Title: Rattus norvegicus Annexin A10 (Anxa10) [A0ABK0L9T9]

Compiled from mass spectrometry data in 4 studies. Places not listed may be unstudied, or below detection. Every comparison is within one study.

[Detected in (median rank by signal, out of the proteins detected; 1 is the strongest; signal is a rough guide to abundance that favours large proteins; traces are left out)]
• INS-1E cells: rank 55 of 2500 (1 study)
• INS-1 cells: rank 1400 of 5000 (1 study)
• PC12 cells: rank 1800 of 3600 (1 study)

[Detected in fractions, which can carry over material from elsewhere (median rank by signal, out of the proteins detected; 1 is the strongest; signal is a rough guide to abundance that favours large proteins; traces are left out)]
• INS-1E cells, nucleus: rank 810 of 9300 (1 study)
• INS-1E cells, membranes: rank 850 of 9300 (1 study)

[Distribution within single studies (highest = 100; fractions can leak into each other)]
• fractions of INS-1E cells: cytoplasm 100, whole 32, nucleus 2, membranes 2

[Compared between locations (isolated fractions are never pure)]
• Rattus norvegicus INS-1E cells; cytoplasm vs total lysate: 2.2-fold higher (n=3)
• Rattus norvegicus INS-1E cells; membrane fraction vs total lysate: 26-fold lower (n=3)
• Rattus norvegicus INS-1E cells; nucleus vs total lysate: 14-fold lower (n=3)